**Mouse gastrocnemius muscle metabolites after isoflurane overdose versus cervical dislocation**

Fasted adult male C57BL/6J mice were killed either by an overdose of the inhaled anesthetic isoflurane or by cervical dislocation. Gastrocnemius muscle was then removed and frozen within minutes. Polar metabolites were measured by HILIC LC-MS in negative mode.

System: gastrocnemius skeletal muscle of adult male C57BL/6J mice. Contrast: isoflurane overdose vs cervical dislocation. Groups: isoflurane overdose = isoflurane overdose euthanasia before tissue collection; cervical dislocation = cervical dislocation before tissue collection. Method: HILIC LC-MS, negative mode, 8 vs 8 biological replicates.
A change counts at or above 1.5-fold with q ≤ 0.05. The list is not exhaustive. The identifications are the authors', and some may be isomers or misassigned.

Of 64 compounds compared, 3 were higher and none lower in “isoflurane overdose” than in “cervical dislocation”.

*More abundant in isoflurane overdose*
2-Oxoglutaric acid | 2.2x
Oleic acid | 2x
3-Phosphoglyceric acid | 1.5x

2-Oxoglutarate, oleic acid and 3-phosphoglycerate are modestly higher after isoflurane overdose. A similar overall pattern is seen after carbon dioxide euthanasia.